B3KPC7 (Actin-related protein 2/3 complex subunit 5), Homo sapiens

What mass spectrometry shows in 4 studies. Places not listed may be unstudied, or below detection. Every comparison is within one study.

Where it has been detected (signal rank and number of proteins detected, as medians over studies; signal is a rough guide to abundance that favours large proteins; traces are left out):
  craniopharyngioma	no. 1700 of 5300 (1 study)
  gingival fibroblasts (Homo sapiens with Human alphaherpesvirus 1)	no. 1800 of 5200 (1 study)
  coronary artery smooth muscle cells	no. 2100 of 3700 (2 studies, 1800 to 2300)